## Zinc finger protein 672 (Znf672) in Rattus norvegicus

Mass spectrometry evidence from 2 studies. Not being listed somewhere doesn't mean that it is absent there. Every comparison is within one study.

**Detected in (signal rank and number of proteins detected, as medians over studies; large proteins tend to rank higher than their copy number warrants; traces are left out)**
- INS-1E cells [rank 4100 of 10000 (1 study)]

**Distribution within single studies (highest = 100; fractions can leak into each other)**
- fractions of INS-1E cells: cytoplasm 100, whole 42, nucleus 21, membranes 13

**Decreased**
- 6 h after oleic acid vs before treatment, in lung tissue of rats: 1.8× (n=3)

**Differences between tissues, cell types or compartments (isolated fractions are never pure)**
- cytoplasm vs total lysate, in Rattus norvegicus INS-1E cells: 1.8× higher (n=3)
- membrane fraction vs total lysate, in Rattus norvegicus INS-1E cells: 3.8× lower (n=3)
- nucleus vs total lysate, in Rattus norvegicus INS-1E cells: 2.1× lower (n=3)